## Chicken embryo cells: migrasomes from the trypsin preparation compared with cell bodies [1-277 of 3332]

Migrasomes are vesicular structures formed on retraction fibres of migrating cells and shed as the cells move on. This comparison sets migrasomes from chicken embryo cells, isolated by the procedure the authors label 'trypsin', against the cell bodies. Migrasomes and cell bodies hold different parts of the cell, so broad compartment differences are expected.

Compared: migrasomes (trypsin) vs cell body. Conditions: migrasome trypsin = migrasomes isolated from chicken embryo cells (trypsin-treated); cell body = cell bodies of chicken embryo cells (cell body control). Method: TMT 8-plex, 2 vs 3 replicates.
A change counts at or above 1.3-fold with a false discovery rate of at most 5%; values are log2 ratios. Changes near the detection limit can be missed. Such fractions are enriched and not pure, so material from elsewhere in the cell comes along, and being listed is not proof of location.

Of 6043 proteins compared, 1854 were higher and 1478 lower in “migrasome trypsin” than in “cell body”.

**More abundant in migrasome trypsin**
CD55 (Uncharacterized protein) [A0A3Q2ULT8]: +3.0, 2/2 agree; GUF1 (Translation factor GUF1, mitochondrial) [A0A3Q2U0P6]: +2.9, 2/2 agree; ARHGEF10L (DH domain-containing protein) [A0A1D5P309]: +2.7, 2/2 agree; LOC107050476 (Capsid protein p27, alternate cleaved 1) [A0A3Q2U518]: +2.7, 2/2 agree; SLC1A3 (Amino acid transporter) [A0A3Q2U6I3]: +2.6, 2/2 agree; SMO (Protein smoothened) [O42224]: +2.6, 2/2 agree; TWSG1 (Twisted gastrulation protein homolog 1) [Q98T89]: +2.5, 2/2 agree; TTR (Transthyretin) [A0A1I7Q422]: +2.5, 2/2 agree; BCL2 (Apoptosis regulator Bcl-2) [Q00709]: +2.4, 2/2 agree; SLC26A11 (Sulfate_transp domain-containing protein) [A0A1D5PHL2]: +2.4, 2/2 agree; DECR2 (Uncharacterized protein) [F1NG68]: +2.4, 2/2 agree; AFP (Alpha-fetoprotein) [P84407]: +2.4, 2/2 agree; HEP21 (Hep21 protein) [Q8AV77]: +2.4, 2/2 agree; SSR1 (Signal sequence receptor subunit alpha) [F1P4F4]: +2.4, 2/2 agree; PIK3C3 (Phosphatidylinositol 3-kinase catalytic subunit type 3) [A0A3Q2UA65]: +2.3, 2/2 agree.
RPN2 (Dolichyl-diphosphooligosaccharide--protein glycosyltransferase subunit 2) [A0A1D6UPU6]: +2.3, 2/2 agree; MCAM (Uncharacterized protein) [A0A1D5PL70]: +2.3, 2/2 agree; CKAP4 (Uncharacterized protein) [F1P360]: +2.3, 2/2 agree; MYL4 (Uncharacterized protein) [F1NJ37]: +2.3, 2/2 agree; CDS2 (Phosphatidate cytidylyltransferase) [A0A3Q2UID3]: +2.3, 2/2 agree; ASPH (Asp-B-Hydro_N domain-containing protein) [A0A1D5NWS0]: +2.3, 2/2 agree; TLL1 (Tolloid-like protein 1) [Q9DER7]: +2.2, 2/2 agree; TSPAN9 (Tetraspanin) [A0A1D5NTU7]: +2.2, 2/2 agree; TOR1AIP1 (Uncharacterized protein) [A0A1D5PN56]: +2.2, 2/2 agree; XKR4 (XK-related protein) [A0A1D5NVX5]: +2.2, 2/2 agree; FGB (Fibrinogen beta chain) [F1NUL9]: +2.2, 2/2 agree; A0A3Q2UII4 (Uncharacterized protein): +2.1, 2/2 agree; SMDT1 (Essential MCU regulator, mitochondrial) [F1NJF9]: +2.1, 2/2 agree; MYH11 (Myosin-11) [P10587]: +2.1, 2/2 agree; SEC62 (Translocation protein SEC62) [Q5F3A1]: +2.1, 2/2 agree.
COLEC12 (Collectin-12) [F1NIN5]: +2.1, 2/2 agree; LAMB1 (Laminin subunit beta-1) [F1NJ23]: +2.1, 2/2 agree; SCARB1 (Uncharacterized protein) [F1NAN9]: +2.1, 2/2 agree; FGG (Fibrinogen C-terminal domain-containing protein) [E1BV78]: +2.1, 2/2 agree; GP1BB (LRRCT domain-containing protein) [E1BW95]: +2.1, 2/2 agree; TXNDC5 (Uncharacterized protein) [F1P4H4]: +2.0, 2/2 agree; GPM6B (Uncharacterized protein) [A0A1D5NYY1]: +2.0, 2/2 agree; VDAC3 (Voltage-dependent anion-selective channel protein 3) [A0A1L1RZW1]: +2.0, 2/2 agree; PON2 (Serum paraoxonase/arylesterase 2) [Q90952]: +2.0, 2/2 agree; FRMD6 (FERM domain-containing protein) [A0A3Q2UD32]: +2.0, 2/2 agree; MDK (Uncharacterized protein) [A0A1L1RPU5]: +2.0, 2/2 agree; HSD17B2 (Uncharacterized protein) [E1C6C8]: +2.0, 2/2 agree; ANO6 (Anoctamin) [F1P0I9]: +2.0, 2/2 agree; SELENOF (Sep15_SelM domain-containing protein) [A0A1D5PFR6]: +2.0, 2/2 agree; ELOVL5 (Elongation of very long chain fatty acids protein 5) [E3VVZ8]: +2.0, 2/2 agree.
TSPO2 (Uncharacterized protein) [F1NNL8]: +2.0, 2/2 agree; A0A3Q2UKP2 (Uncharacterized protein): +2.0, 2/2 agree; ACADSB (Uncharacterized protein) [A0A1D5P9K6]: +2.0, 2/2 agree; CD276 (Uncharacterized protein) [A0A1L1RR39]: +2.0, 2/2 agree; AQP1 (Aquaporin-1) [Q2MCJ7]: +2.0, 2/2 agree; SLC39A10 (Uncharacterized protein) [F1NP59]: +2.0, 2/2 agree; TSPAN7 (Tetraspanin) [F1NUH7]: +2.0, 2/2 agree; BBOX1 (Gamma-butyrobetaine hydroxylase) [E1BXI0]: +2.0, 2/2 agree; ITGB1 (Integrin beta) [F1N8N7]: +2.0, 2/2 agree; CD248 (Uncharacterized protein) [E1BQ95]: +2.0, 2/2 agree; RHAG (Ammonium_transp domain-containing protein) [F1NFG6]: +2.0, 2/2 agree; FAM3C (Protein FAM3C) [E1BWA9]: +1.9, 2/2 agree; GAS1 (GDNF domain-containing protein) [F1NFH0]: +1.9, 2/2 agree; APCDD1 (Protein APCDD1) [Q5R2I8]: +1.9, 2/2 agree; WIF1 (Wnt inhibitory factor 1) [A0A1D5PHP9]: +1.9, 2/2 agree.
PLPP3 (acidPPc domain-containing protein) [E1C944]: +1.9, 2/2 agree; ERLIN2 (PHB domain-containing protein) [F1NBD0]: +1.9, 2/2 agree; CANX (Uncharacterized protein) [A0A1D5PF08]: +1.9, 2/2 agree; SDF4 (45 kDa calcium-binding protein) [Q5ZKE5]: +1.9, 2/2 agree; COLEC10 (Collectin-10) [Q2LK95]: +1.9, 2/2 agree; VSIG10L (Ig-like domain-containing protein) [A0A1L1RZC3]: +1.9, 2/2 agree; A0A1D5NXV3 (Aspartate beta-hydroxylase): +1.9, 2/2 agree; P09540 (Myosin light chain, embryonic): +1.9, 2/2 agree; LOC112530283 (Uncharacterized protein) [A0A3Q2UAQ4]: +1.9, 2/2 agree; EPHA3 (Receptor protein-tyrosine kinase) [F1NJX6]: +1.9, 2/2 agree; ISCA1 (Iron-sulfur cluster assembly 1 homolog, mitochondrial) [Q5ZJ74]: +1.9, 2/2 agree; TLL2 (Metalloendopeptidase) [A0A1D5P755]: +1.9, 2/2 agree; ARSK (Arylsulfatase K) [Q5ZK90]: +1.9, 2/2 agree; SLIT3 (Uncharacterized protein) [A0A3Q2U6E8]: +1.9, 2/2 agree; RPL6 (60S ribosomal protein L6) [Q8UWG7]: +1.9, 2/2 agree.
ERLIN1 (PHB domain-containing protein) [F1NJ94]: +1.9, 2/2 agree; FZD2 (Frizzled-2) [Q9IA06]: +1.8, 2/2 agree; SEC11A (Signal peptidase complex catalytic subunit SEC11) [Q5ZMQ3]: +1.8, 2/2 agree; ALG12 (Mannosyltransferase) [F1P077]: +1.8, 2/2 agree; A0A3Q3A3Q2 (Uncharacterized protein): +1.8, 2/2 agree; PSAP (Prosaposin) [A0A1L1RR94]: +1.8, 2/2 agree; ENTPD2L (Uncharacterized protein) [F1P5C3]: +1.8, 2/2 agree; NELL2 (Uncharacterized protein) [A0A1D5PMA3]: +1.8, 2/2 agree; PRDX4 (Peroxiredoxin 4) [A0A1D5PLH7]: +1.8, 2/2 agree; LRPAP1 (Uncharacterized protein) [F1NDD6]: +1.8, 2/2 agree; CWH43 (Uncharacterized protein) [A0A3Q2TXL1]: +1.8, 2/2 agree; PELO (Protein pelota homolog) [F1N8Z0]: +1.8, 2/2 agree; RBP4 (Retinol-binding protein 4) [P41263]: +1.8, 2/2 agree; CALR (Calreticulin) [A0A1D5P0U5]: +1.8, 2/2 agree; A0A1D5PQ29 (Myelin protein zero like 1): +1.8, 2/2 agree.
ADPGK (Uncharacterized protein) [F1NGR5]: +1.8, 2/2 agree; GPX8 (Glutathione peroxidase) [R4GGB2]: +1.8, 2/2 agree; NPTN (Uncharacterized protein) [A0A1D5PNU7]: +1.8, 2/2 agree; NUP210 (Uncharacterized protein) [F1NZB4]: +1.8, 2/2 agree; PCYOX1 (Prenylcys_lyase domain-containing protein) [F1NYT7]: +1.8, 2/2 agree; GGT7 (Uncharacterized protein) [F1NXU0]: +1.8, 2/2 agree; LMF1 (Lipase maturation factor) [A0A1L1RJB1]: +1.8, 2/2 agree; FZD1 (Frizzled-1) [F1NGQ9]: +1.8, 2/2 agree; GGT5 (Uncharacterized protein) [A0A1D5PG75]: +1.8, 2/2 agree; SERPINH1 (Serpin H1) [P13731]: +1.8, 2/2 agree; A0A1D5NY55 (Peptidylprolyl isomerase): +1.8, 2/2 agree; NENF (Cytochrome b5 heme-binding domain-containing protein) [F1P524]: +1.8, 2/2 agree; ADGRA2 (Uncharacterized protein) [A0A3Q2U4I9]: +1.8, 2/2 agree; A0A1D5PUG2 (Sarcosine dehydrogenase): +1.8, 2/2 agree; LOC112532301 (YrdC-like domain-containing protein) [R4GL06]: +1.8, 2/2 agree.
NDUFAF2 (Uncharacterized protein) [R4GHM9]: +1.8, 2/2 agree; HSP90B1 (Endoplasmin) [A0A1D5PPN9]: +1.8, 2/2 agree; ENSGALG00000007530 (YrdC-like domain-containing protein) [A0A3Q2UBI7]: +1.8, 2/2 agree; P02789 (Ovotransferrin): +1.8, 2/2 agree; SERPIND1 (SERPIN domain-containing protein) [A0A1D5PLZ2]: +1.8, 2/2 agree; LAMC1 (Uncharacterized protein) [F1NI05]: +1.8, 2/2 agree; A0A3Q2U2C6 (CLPTM1 regulator of GABA type A receptor forward trafficking): +1.8, 2/2 agree; TMEM35A (Transmembrane protein 35A) [A0A3Q2U1I0]: +1.8, 2/2 agree; TMED10 (GOLD domain-containing protein) [F1NA76]: +1.8, 2/2 agree; ENTPD1 (Uncharacterized protein) [F1N851]: +1.8, 2/2 agree; VWF (von Willebrand factor) [E1C6J4]: +1.8, 2/2 agree; MAGT1 (Dolichyl-diphosphooligosaccharide--protein glycosyltransferase subunit MAGT1) [F1NL85]: +1.8, 2/2 agree; P81476 (Ribonuclease CL2): +1.8, 2/2 agree; SPARC (Osteonectin) [F1P291]: +1.8, 2/2 agree; FAAH (Amidase domain-containing protein) [A0A1L1RPD1]: +1.7, 2/2 agree.
A0A1D5PIB7 (Pleckstrin and Sec7 domain containing 3): +1.7, 2/2 agree; LRP1 (Low-density lipoprotein receptor-related protein 1) [P98157]: +1.7, 2/2 agree; ERGIC1 (Uncharacterized protein) [E1C2I3]: +1.7, 2/2 agree; GLG1 (Golgi apparatus protein 1) [A0A1D5NTY2]: +1.7, 2/2 agree; PRADC1 (PA domain-containing protein) [F1NZN0]: +1.7, 2/2 agree; DDOST (Dolichyl-diphosphooligosaccharide--protein glycosyltransferase 48 kDa subunit) [F1NNS1]: +1.7, 2/2 agree; CLGN (Uncharacterized protein) [F1NPD5]: +1.7, 2/2 agree; MLEC (Malectin domain-containing protein) [F1N872]: +1.7, 2/2 agree; COL6A2 (Collagen alpha-2(VI) chain) [P15988]: +1.7, 2/2 agree; UPK3A (Uncharacterized protein) [E1C856]: +1.7, 2/2 agree; NRP1 (Neuropilin-1) [P79795]: +1.7, 2/2 agree; ENTPD2 (Ectonucleoside triphosphate diphosphohydrolase 2) [A0A1D5PS27]: +1.7, 2/2 agree; RACGAP1 (Rac GTPase activating protein 1) [A0A1L1RQX2]: +1.7, 2/2 agree; LRRN4 (Fibronectin type-III domain-containing protein) [F1NPG4]: +1.7, 2/2 agree; A0A1D5PTM2 (Ectonucleotide pyrophosphatase/phosphodiesterase 1): +1.7, 2/2 agree.
TF (Ovotransferrin) [E1BQC2]: +1.7, 2/2 agree; CD151 (Tetraspanin) [Q5ZII8]: +1.7, 2/2 agree; CRTAP (Cartilage-associated protein) [A0A1D5P2L6]: +1.7, 2/2 agree; PRCP (Uncharacterized protein) [A0A1D5PVG8]: +1.7, 2/2 agree.

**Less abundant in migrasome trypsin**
P12902 (Non-histone chromosomal protein HMG-14A): -2.7, 2/2 agree; MAFF (Transcription factor MafF) [Q90595]: -2.7, 2/2 agree; ST3GAL5 (Uncharacterized protein) [A0A1D5NTC7]: -2.7, 2/2 agree; CUX2 (Homeobox protein cut-like) [E1BXL9]: -2.5, 2/2 agree; CEBPB (CCAAT/enhancer-binding protein beta) [Q05826]: -2.5, 2/2 agree; HMGN3 (High mobility group nucleosome-binding domain-containing protein 3) [Q5ZIR5]: -2.5, 2/2 agree; MAP2 (Microtubule-associated protein) [A0A3Q2U4G6]: -2.5, 2/2 agree; SAFB2 (Uncharacterized protein) [H9KZ12]: -2.4, 2/2 agree; TGM4 (TGc domain-containing protein) [A0A1D5P5P9]: -2.3, 2/2 agree; KRT75 (IF rod domain-containing protein) [A0A1D5NVU2]: -2.2, 2/2 agree; TNK2 (Non-specific protein-tyrosine kinase) [A0A3Q2UHM8]: -2.2, 2/2 agree; SLU7 (Pre-mRNA-splicing factor SLU7) [A0A1D5PX95]: -2.2, 2/2 agree; NEU2 (Exo-alpha-sialidase) [A0A1D5PLC0]: -2.2, 2/2 agree; SERPINB1 (SERPIN domain-containing protein) [A0A3Q2TTT6]: -2.2, 2/2 agree; NOLC1 (LisH domain-containing protein) [A0A1D5PUU2]: -2.2, 2/2 agree; RMDN3 (Uncharacterized protein) [A0A3Q2U960]: -2.2, 2/2 agree; KRT24 (IF rod domain-containing protein) [A0A1L1RWG9]: -2.2, 2/2 agree; R4GGF6 (Syndecan binding protein 2): -2.2, 2/2 agree; TNFRSF6B (TNFR-Cys domain-containing protein) [F1NCY6]: -2.1, 2/2 agree; MAX (Protein max) [P52162]: -2.1, 2/2 agree; BCLAF1 (Uncharacterized protein) [A0A1D5PC74]: -2.1, 2/2 agree; TP53I3 (PKS_ER domain-containing protein) [F1NUE4]: -2.1, 2/2 agree; KRT17 (IF rod domain-containing protein) [A0A1D5PXW6]: -2.1, 2/2 agree; A0A3Q2U1U6 (RRM domain-containing protein): -2.1, 2/2 agree; HMGN1 (Uncharacterized protein) [A0A452J860]: -2.1, 2/2 agree; WBSCR22 (18S rRNA (guanine-N(7))-methyltransferase) [Q5ZI10]: -2.1, 2/2 agree; LOC107056600 (Nucleoporin NUP53) [E1C8U1]: -2.0, 2/2 agree.
ESF1 (NUC153 domain-containing protein) [A0A1D5P3E5]: -2.0, 2/2 agree; CEBPZ (CBF domain-containing protein) [A0A1D5PEJ1]: -2.0, 2/2 agree; THRAP3 (Uncharacterized protein) [F1NY54]: -2.0, 2/2 agree; LMNA (Lamin-A) [A0A3Q2U596]: -2.0, 2/2 agree; HMGA1 (High mobility group AT-hook protein 1) [Q6W8X3]: -2.0, 2/2 agree; SRSF5A (Serine/arginine-rich splicing factor 5a) [A0A1D5P407]: -2.0, 2/2 agree; S100A6 (Protein S100-A6) [Q98953]: -2.0, 2/2 agree; HMGCS1 (3-hydroxy-3-methylglutaryl coenzyme A synthase) [A0A1D5P9U3]: -2.0, 2/2 agree; SULT1B (Sulfotransferase) [F1NMA3]: -2.0, 2/2 agree; HMGCR (3-hydroxy-3-methylglutaryl coenzyme A reductase) [E1C420]: -2.0, 2/2 agree; R4GH93 (S100 calcium binding protein A4): -2.0, 2/2 agree; ZC3H13 (C3H1-type domain-containing protein) [E1BXC5]: -2.0, 2/2 agree; HNRNPKL (Heterogeneous nuclear ribonucleoprotein K) [A0A1D5PSI3]: -1.9, 2/2 agree; RSL24D1 (TRASH domain-containing protein) [A0A1D5PEL2]: -1.9, 2/2 agree; GSL (Glutamine synthetase) [A0A1L1RZG8]: -1.9, 2/2 agree; P09642 (Tubulin alpha-3 chain): -1.9, 2/2 agree; ZFAND2A (Uncharacterized protein) [E1C3S9]: -1.9, 2/2 agree; RBFOX1 (RNA binding protein fox-1 homolog 1) [A0A3Q2UC20]: -1.9, 2/2 agree; SNIP1 (FHA domain-containing protein) [F1P3G6]: -1.9, 2/2 agree; KRT8 (IF rod domain-containing protein) [A0A1L1RIW5]: -1.9, 2/2 agree; CBX3 (Uncharacterized protein) [A0A1D5PEX8]: -1.9, 2/2 agree; TPD52 (Uncharacterized protein) [Q5ZHP4]: -1.9, 2/2 agree; SP6 (Uncharacterized protein) [A0A3Q2UJF8]: -1.9, 2/2 agree; RBMXL1 (RRM domain-containing protein) [F1NZD3]: -1.9, 2/2 agree; GFAP (Glial fibrillary acidic protein) [F1NE70]: -1.9, 2/2 agree; LOC395381 (Uncharacterized protein) [F1NZY2]: -1.9, 2/2 agree; SCG2 (Secretogranin II) [A0A1D5NUV0]: -1.9, 2/2 agree.
DSP (SH3 domain-containing protein) [E1BWI0]: -1.8, 2/2 agree; A0A1D5PLQ2 (Fip1 domain-containing protein): -1.8, 2/2 agree; POLDIP3 (RRM domain-containing protein) [Q5F4B6]: -1.8, 2/2 agree; FABP3 (Heart fatty acid binding protein) [F1NUQ3]: -1.8, 2/2 agree; SERPINB2 (SERPIN domain-containing protein) [E1BTH3]: -1.8, 2/2 agree; SF3B6 (RRM domain-containing protein) [E1BW94]: -1.8, 2/2 agree; F1P1M9 (SAFB like transcription modulator): -1.8, 2/2 agree; HMGN2 (Non-histone chromosomal protein HMG-17) [P02314]: -1.8, 2/2 agree; YBX3 (CSD domain-containing protein) [A0A1D5NWH9]: -1.8, 2/2 agree; CHURC1 (Protein Churchill) [Q9DFZ3]: -1.8, 2/2 agree; LMNB1 (Lamin-B1) [F1NAM2]: -1.8, 2/2 agree; PABPN1 (RRM domain-containing protein) [A0A3Q3A2E9]: -1.8, 2/2 agree; A0A3Q2UG80 (Methyl-CpG binding protein 2): -1.8, 2/2 agree; CA2 (Carbonic anhydrase 2) [P07630]: -1.8, 2/2 agree; Q08392 (Glutathione S-transferase): -1.8, 2/2 agree; MB21D2 (Mab-21 domain-containing protein) [E1C397]: -1.8, 2/2 agree; VIM (Vimentin) [F1NJ08]: -1.8, 2/2 agree; GAL1 (Gallinacin-1) [P46156]: -1.8, 2/2 agree; UTP11 (U3 small nucleolar RNA-associated protein 11) [E1BU24]: -1.8, 2/2 agree; A0A3Q2U5U9 (Uncharacterized protein): -1.8, 2/2 agree; MTA3 (Uncharacterized protein) [A0A1L1RN79]: -1.8, 2/2 agree; TRIM29 (B box-type domain-containing protein) [A0A1D5P6A7]: -1.8, 2/2 agree; NUP153 (Uncharacterized protein) [A0A1D5PXQ1]: -1.7, 2/2 agree; CMBL (Carboxymethylenebutenolidase homolog) [E1BXS8]: -1.7, 2/2 agree; CDK2AP2 (Cyclin-dependent kinase 2-associated protein) [A0A1D5PZD8]: -1.7, 2/2 agree; SRSF3 (RRM domain-containing protein) [E1C8Y9]: -1.7, 2/2 agree; LMCD1 (Uncharacterized protein) [E1BQR6]: -1.7, 2/2 agree.
FIP1L1 (FIP1-like 1 protein) [A0A1D5PZ61]: -1.7, 2/2 agree; KHDRBS1 (KH domain-containing, RNA-binding, signal transduction-associated protein 1) [Q8UUW7]: -1.7, 2/2 agree; NSRP1 (Coiled-coil domain-containing protein 55) [F1P283]: -1.7, 2/2 agree; PTBP2 (Uncharacterized protein) [A0A3Q2U7S7]: -1.7, 2/2 agree; LMO7 (Uncharacterized protein) [A0A3Q2UKD6]: -1.7, 2/2 agree; CWC15 (Uncharacterized protein) [E1C8V6]: -1.7, 2/2 agree; DDX5 (DEAD box protein 5) [A0A3S5ZPN3]: -1.7, 2/2 agree; PLIN2 (Perilipin) [F7BYG6]: -1.7, 2/2 agree; S100A14 (S_100 domain-containing protein) [A0A3Q2U4S3]: -1.7, 2/2 agree; NUP54 (Uncharacterized protein) [A0A1L1RVY5]: -1.7, 2/2 agree; HPGDS (Hematopoietic prostaglandin D synthase) [O73888]: -1.7, 2/2 agree; SP3 (Transcription factor Sp3) [A0A1D5PVX7]: -1.7, 2/2 agree; HMGI-C (High mobility group protein I-C) [O73816]: -1.7, 2/2 agree; S100A16 (Protein S100) [A0A3Q2U461]: -1.7, 2/2 agree; IK (Uncharacterized protein) [Q5ZHM2]: -1.7, 2/2 agree; LOC112529921 (PKS_ER domain-containing protein) [A0A3Q3B2U9]: -1.7, 2/2 agree; VRK2 (Protein kinase domain-containing protein) [A0A1D5PDW1]: -1.7, 2/2 agree; WTAP (Female-lethal(2)D homolog) [E1BV94]: -1.6, 2/2 agree; SRSF6 (Uncharacterized protein) [A0A1D5P892]: -1.6, 2/2 agree; SERPINB5 (SERPIN domain-containing protein) [E1BTE2]: -1.6, 2/2 agree; STARD5 (START domain-containing protein) [F1NPH6]: -1.6, 2/2 agree; SF3A2 (Splicing factor 3a subunit 2) [Q66VY4]: -1.6, 2/2 agree; NCL (Nucleolin) [P15771]: -1.6, 2/2 agree; A0A3Q2TX33 (A2M domain-containing protein): -1.6, 2/2 agree; ARID3A (Uncharacterized protein) [R4GGE4]: -1.6, 2/2 agree; KRT13 (IF rod domain-containing protein) [F1NDN5]: -1.6, 2/2 agree; RERE (Uncharacterized protein) [E1BVH0]: -1.6, 2/2 agree.
ADH1C (PKS_ER domain-containing protein) [A0A1D5PN19]: -1.6, 2/2 agree; F1NII6 (Ribonucloprotein): -1.6, 2/2 agree; KRT23 (IF rod domain-containing protein) [A0A1D5PQ65]: -1.6, 2/2 agree; NUP50 (RanBD1 domain-containing protein) [Q5F473]: -1.6, 2/2 agree; FAM107B (Uncharacterized protein) [A0A3Q2UB05]: -1.6, 2/2 agree; ZMAT2 (U1-type domain-containing protein) [Q5ZIF6]: -1.6, 2/2 agree; PRCC (Uncharacterized protein) [A0A1D5PXQ6]: -1.6, 2/2 agree; KRT18 (IF rod domain-containing protein) [A0A1D5PHS2]: -1.6, 2/2 agree; FOXK2 (Uncharacterized protein) [F1NNS0]: -1.6, 2/2 agree; CALML3 (Calmodulin) [F1P596]: -1.6, 2/2 agree; SCEL (LIM zinc-binding domain-containing protein) [R4GG61]: -1.6, 2/2 agree; RASAL3 (Uncharacterized protein) [A0A1D5PCF7]: -1.6, 2/2 agree; CASP1 (Uncharacterized protein) [A0A1L1RQM6]: -1.6, 2/2 agree; UCH-L1 (Ubiquitin carboxyl-terminal hydrolase) [A1IMF0]: -1.6, 2/2 agree; TUBA4B (Tubulin alpha chain) [F1NW97]: -1.6, 2/2 agree; MFAP1 (Microfibrillar-associated protein 1) [P55080]: -1.6, 2/2 agree; NOP16 (Nucleolar protein 16) [E1C6R6]: -1.6, 2/2 agree; KRT7 (IF rod domain-containing protein) [A0A1D5PQN5]: -1.6, 2/2 agree; DES (Desmin) [P02542]: -1.6, 2/2 agree; SERPINB10 (Heterochromatin-associated protein MENT) [O73790]: -1.6, 2/2 agree; ATXN1 (AXH domain-containing protein) [E1BZ23]: -1.6, 2/2 agree; SCAF4 (Uncharacterized protein) [A0A1D5PEA6]: -1.6, 2/2 agree; SRSF2 (Serine/arginine-rich splicing factor 2) [P30352]: -1.6, 2/2 agree; PFKFB3 (6-phosphofructo-2-kinase) [A0A1D5PKG3]: -1.6, 2/2 agree; COL17A1 (Collagen alpha-1(XVII) chain) [Q90584]: -1.6, 2/2 agree; C (Leucine zipper transcription factor) [Q98944]: -1.6, 2/2 agree; PNN (Pinin) [E1C2F2]: -1.6, 2/2 agree.
GOLGA2 (GOLGA2L5 domain-containing protein) [A0A3Q2TWL4]: -1.6, 2/2 agree; PPL (SH3_10 domain-containing protein) [A0A1D5PTH5]: -1.6, 2/2 agree; PCYT1A (Phosphate cytidylyltransferase 1, choline, alpha) [A0A3Q3AGL8]: -1.6, 2/2 agree.

Raised in migrasomes are CD55, tetraspanin 9, and ER membrane proteins such as SSR1, RPN2 and CKAP4. Nuclear proteins including HMG-14A, HMGN1, NOLC1, nucleoporin NUP53 and CEBPB are lower. Fibrinogen beta, alpha-fetoprotein and transthyretin are plasma proteins, and myosin-11 belongs to smooth muscle, so part of the increase may come from co-isolated fluid or tissue rather than the migrasomes themselves.